# TTPAL Alpha tocopherol transfer protein like in Sus scrofa

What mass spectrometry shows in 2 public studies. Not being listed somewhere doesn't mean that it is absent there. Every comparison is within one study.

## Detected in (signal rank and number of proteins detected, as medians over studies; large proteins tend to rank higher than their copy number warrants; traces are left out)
• cerebral cortex  no. 1600 of 4600 (1 study)
• caudate nucleus  no. 1800 of 5100 (1 study)
• anterior pituitary cells  no. 3200 of 6400 (1 study)